Title: C4B63_14g241 (Trypanothione reductase), Trypanosoma cruzi

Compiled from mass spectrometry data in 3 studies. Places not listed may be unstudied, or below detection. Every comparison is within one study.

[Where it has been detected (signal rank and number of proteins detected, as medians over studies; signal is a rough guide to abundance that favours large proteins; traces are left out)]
• cultured cells — no. 130 of 3200 (1 study)
• cultured cells (Trypanosoma cruzi with Rattus norvegicus) — no. 160 of 3100 (1 study)
• trypomastigotes — no. 190 of 2300 (1 study)

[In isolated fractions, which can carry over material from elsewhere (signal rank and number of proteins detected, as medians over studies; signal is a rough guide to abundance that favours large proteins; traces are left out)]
• cultured cells, soluble fraction — no. 91 of 2000 (1 study)

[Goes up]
• Trypanosoma cruzi Sylvio X10 metacyclic trypomastigotes purified from culture vs Trypanosoma cruzi Sylvio X10 epimastigotes from axenic culture | metacyclic trypomastigotes vs epimastigotes | 1.6x (n=4)